**Rattus norvegicus Atp1a1, Sodium/potassium-transporting ATPase subunit alpha-1**

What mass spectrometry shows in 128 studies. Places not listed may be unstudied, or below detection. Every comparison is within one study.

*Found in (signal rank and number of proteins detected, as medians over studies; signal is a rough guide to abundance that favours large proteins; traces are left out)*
  cerebellum molecular layer; no. 9 of 5100 (1 study)
  glomerulus; no. 23 of 6200 (1 study)
  submandibular gland; no. 24 of 4700 (1 study)
  kidney; no. 22 of 4000 (6 studies, 2 to 41)
  R28 cells; no. 24 of 4200 (1 study)
  kidney tubules; no. 31 of 5900 (1 study)
  cochlea; no. 19 of 2000 (1 study)
  trigeminal ganglion; no. 34 of 4800 (1 study)
  cerebral cortex; no. 32 of 3900 (1 study)
  ependymal cells; no. 19 of 1100 (1 study)
  frontal cortex; no. 44 of 5800 (2 studies, 21 to 68)
  cerebellar white matter; no. 42 of 4900 (1 study)
  INS-1 cells; no. 48 of 5000 (1 study)
  cultured neuronal cells; no. 56 of 6300 (1 study)
  neocortex; no. 41 of 3300 (1 study)
  biotube graft; no. 32 of 1600 (1 study)
  cardiomyocytes; no. 59 of 3500 (4 studies, 41 to 150)
  cardiomyocyte-neuron co-culture; no. 50 of 2500 (1 study)
  primitive heart tube; no. 91 of 7100 (1 study)
  atrial cardiomyocytes; no. 75 of 4400 (1 study)
  colon; no. 51 of 1800 (1 study)
  Sertoli cells; no. 81 of 4400 (1 study)
  hippocampus; no. 86 of 4200 (10 studies, middle half 63 to 110)
  brain; no. 82 of 3200 (9 studies, middle half 35 to 95)
  medial amygdala; no. 100 of 4500 (1 study)
  medial prefrontal cortex; no. 100 of 4500 (1 study)
  left atrium; no. 120 of 5600 (1 study)
  neurointermediate lobe of pituitary; no. 140 of 7400 (2 studies)
  prostate; no. 100 of 3900 (1 study)
  right atrium; no. 130 of 5700 (1 study)
  left ventricle; no. 120 of 5400 (1 study)
  INS-1 832/13 cells; no. 96 of 3200 (1 study)
  oligodendrocyte precursor cells; no. 100 of 3400 (1 study)
  bone marrow mesenchymal stromal cells; no. 170 of 7300 (1 study)
  heart ventricle; no. 95 of 2100 (1 study)
  lateral septum; no. 130 of 3800 (1 study)
  right ventricle; no. 130 of 3200 (2 studies, 120 to 140)
  INS-1E cells; no. 190 of 6300 (2 studies, 48 to 330)
  thymus; no. 150 of 3800 (1 study)
  spinal cord; no. 200 of 6200 (3 studies, 93 to 330)
  cardiac fibroblasts; no. 140 of 2800 (1 study)
  nucleus accumbens; no. 210 of 5900 (2 studies, 140 to 280)
  heart left ventricle; no. 170 of 3300 (4 studies, 83 to 240)
  spinal dorsal horn; no. 140 of 1700 (1 study)
  blood; no. 120 of 1400 (1 study)
  heart primordium; no. 280 of 7200 (1 study)
  heart; no. 160 of 2100 (14 studies, middle half 120 to 230)
  C6 cells; no. 120 of 1100 (2 studies, 56 to 190)
  astrocytes; no. 180 of 2200 (2 studies, 160 to 200)
  RCS cells; no. 230 of 3400 (1 study)
  cortical neurons; no. 240 of 3300 (2 studies, 180 to 310)
  NR8383 cells; no. 260 of 3700 (2 studies, 210 to 310)
  NR8383 macrophages; no. 160 of 1300 (1 study)
  lung; no. 330 of 5100 (3 studies, 200 to 350)
  tendon; no. 73 of 220 (1 study)
  skeletal muscle; no. 260 of 2600 (2 studies, 250 to 260)
  retina; no. 150 of 520 (2 studies, 120 to 180)
  liver; no. 410 of 3000 (14 studies, middle half 330 to 520)
  muscle; no. 310 of 1400 (1 study)
  spleen; no. 460 of 2600 (1 study)
  spermatocytes; no. 680 of 4300 (1 study)
  skin; no. 290 of 780 (1 study)
  urine; no. 520 of 1900 (1 study)
  spermatids; no. 790 of 4200 (1 study)
  testis; no. 660 of 3000 (4 studies, 630 to 940)
  periodontal ligament; no. 320 of 600 (1 study)
  tibialis anterior muscle; no. 330 of 640 (1 study)
  visual cortex; no. 660 of 1900 (1 study)
  primary hepatocytes; no. 760 of 2200 (1 study)
  plantaris muscle; no. 590 of 1100 (1 study)
  PC12 cells; no. 1400 of 3700 (2 studies, 89 to 2700)

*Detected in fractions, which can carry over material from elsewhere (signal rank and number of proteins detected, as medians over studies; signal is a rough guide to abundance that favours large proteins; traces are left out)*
  L6 myoblasts, membranes; no. 13 of 6200 (1 study)
  kidney, mitochondria; no. 6 of 810 (1 study)
  frontal cortex, synaptosomes; no. 47 of 6700 (1 study)
  cardiomyocytes, membranes and myofilaments; no. 28 of 1500 (1 study)
  hippocampus, synaptosomes; no. 34 of 2100 (1 study)
  PC12 cells, culture medium; no. 32 of 1600 (2 studies, 17 to 48)
  hippocampus, synaptoneurosomes; no. 52 of 3800 (1 study)
  striatum, membranes; no. 42 of 2400 (1 study)
  heart, mitochondria; no. 28 of 790 (1 study)
  prefrontal cortex, synaptosomes; no. 44 of 1800 (1 study)
  right ventricle, mitochondria; no. 54 of 2500 (1 study)
  cultured neuronal cells, culture medium; no. 65 of 2900 (1 study)
  INS-1E cells, nucleus; no. 160 of 9300 (1 study)
  cultured neurons, membranes; no. 97 of 2300 (1 study)
  INS-1E cells, membranes; no. 280 of 9300 (1 study)
  brain, synaptic vesicles; no. 180 of 2300 (2 studies, 53 to 300)
  liver, microsomes; no. 920 of 5400 (1 study)

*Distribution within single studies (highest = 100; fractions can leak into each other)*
  brain 100, kidney 99, heart 29, skeletal muscle 11, down to testis 3
  kidney 100, skeletal muscle 9, lung 6, testis 3
  kidney 100, brain 59, liver 10, testis 5
  fractions of INS-1E cells: nucleus 100, membranes 38, whole 28, cytoplasm 2

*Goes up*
  angiotumoroid (tumor cells plus microvascular fragments) vs microvascular fragment spheroid [angiotumoroids of primary rat breast tumor cells co-cultured with adipose-derived microvascular fragments in low-attachment culture vs spheroids of rat adipose-derived microvascular fragments grown in low-attachment culture]: 1.6-fold (n=4)
  ATG5 knockout vs wild type [rat PC12 cells (total cell lysate)]: 2.7-fold (n=3)

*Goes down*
  7-day myotubes vs undifferentiated myoblasts [membrane-enriched fraction of rat L6 myoblast cell line differentiated into myotubes]: 1.5-fold (n=3)
  Tbx18 transduction vs GFP transduction [neonatal rat ventricular myocytes in culture]: 1.7-fold (n=5)

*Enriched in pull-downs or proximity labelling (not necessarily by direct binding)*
  biotinylated (+H2O2) vs non-activated (-H2O2) Cavβ2b-APEX2 pull-down [streptavidin pull-downs from adult rat cardiomyocytes expressing Cavβ2b-V5-APEX2, treated with biotin-phenol]: 6.5-fold (n=3)
  PDE3A1-mCherry pull-down vs mCherry alone [RFP-Trap pull-downs from neonatal rat ventricular myocytes]: 4.3-fold (n=3)

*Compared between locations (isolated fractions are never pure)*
  synaptic vesicle fraction vs synaptosome fraction [Rattus norvegicus brain]: 1.7-fold lower (n=3)
  brain vs liver [Rattus norvegicus]: 5.6-fold higher (n=3)
  cardiac fibroblasts vs cardiomyocytes [Rattus norvegicus]: 1.9-fold lower (n=3)
  defect callus with scaffold vs contralateral bone, diabetic rats, 21 days [femoral bone tissue of rats]: 1.5-fold lower (n=4)
  cytoplasm vs total lysate [Rattus norvegicus INS-1E cells]: 21-fold lower (n=3)
  nucleus vs total lysate [Rattus norvegicus INS-1E cells]: 3.3-fold higher (n=3)
  kidney vs lung [Rattus norvegicus]: 18-fold higher (n=8, technical repeats)
  kidney vs liver [Rattus norvegicus]: 10-fold higher (n=3)
  tubules vs glomeruli, after ex vivo perifusion [Rattus norvegicus]: 1.6-fold higher (n=3)
  liver vs brain [Rattus norvegicus]: 16-fold lower (n=8, technical repeats)
  lung vs kidney [Rattus norvegicus]: 19-fold lower (n=4)
  skeletal muscle vs heart [Rattus norvegicus]: 2.3-fold lower (n=8, technical repeats)
  leg muscle vs kidney [Rattus norvegicus]: 10-fold lower (n=4)
  testis vs liver, both fresh frozen [Rattus norvegicus]: 1.6-fold lower (n=4)
  testis vs kidney [Rattus norvegicus]: 34-fold lower (n=4)

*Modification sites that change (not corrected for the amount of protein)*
  S484 phosphorylation (P06685): cyclosporine A (3 weeks) vs saline vehicle [kidney of Wistar rats]: 1.5-fold lower (n=4)